**MMP3 (Matrix metalloproteinase___(1 of 37) 3.4.24.38 - Gametolysin / Lysin) in Chlamydomonas reinhardtii**

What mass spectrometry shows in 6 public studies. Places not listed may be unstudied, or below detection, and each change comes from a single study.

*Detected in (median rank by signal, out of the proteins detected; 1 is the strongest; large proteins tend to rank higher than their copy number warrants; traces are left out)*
  cultured cells; no. 1000 of 2400 (4 studies, 860 to 1600)

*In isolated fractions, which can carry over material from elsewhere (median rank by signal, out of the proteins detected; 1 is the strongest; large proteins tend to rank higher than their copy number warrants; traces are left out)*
  cultured cells, culture medium; no. 28 of 690 (1 study)
  cultured cells, extracellular vesicles; no. 82 of 1400 (1 study)

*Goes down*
  high light for 24 h vs normal light — Chlamydomonas reinhardtii cells grown photoautotrophically in TP medium (strains CC-124, CC-125 and CC-4375 IFT46::YFP) — 5.8× (n=12)